TG O-18:0_18:1_22:5

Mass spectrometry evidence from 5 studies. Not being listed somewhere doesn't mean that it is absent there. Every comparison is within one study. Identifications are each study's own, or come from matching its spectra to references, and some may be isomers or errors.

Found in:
- whole body (Haemonchus contortus) — 1 study
- bone (Homo sapiens) — 1 study
- adrenal gland (Mus musculus) — 1 study
- testis (Mus musculus) — 1 study
- bone marrow-derived macrophages (Mus musculus) — 1 study

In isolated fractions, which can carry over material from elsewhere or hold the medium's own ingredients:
- heart, mitochondria (Mus musculus) — 1 study

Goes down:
- LPS plus IFNγ vs untreated — bone marrow-derived macrophages from mice — 2.2× (n=4)